== Trypanosoma brucei Tb927.7.3920 (hypothetical protein, conserved) ==

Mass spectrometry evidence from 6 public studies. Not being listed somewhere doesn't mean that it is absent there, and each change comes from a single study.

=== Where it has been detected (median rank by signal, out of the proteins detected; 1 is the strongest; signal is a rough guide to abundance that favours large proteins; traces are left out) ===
• bloodstream form — rank 660 of 3900 (1 study)
• cultured cells — rank 1500 of 3700 (4 studies, 1200 to 2100)

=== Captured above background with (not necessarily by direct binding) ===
• anti-GFP pull-downs from cryomilled Trypanosoma brucei cells; TbVPS23 pull-down vs untagged control pull-down: quantified only in TbVPS23 bait (n=2)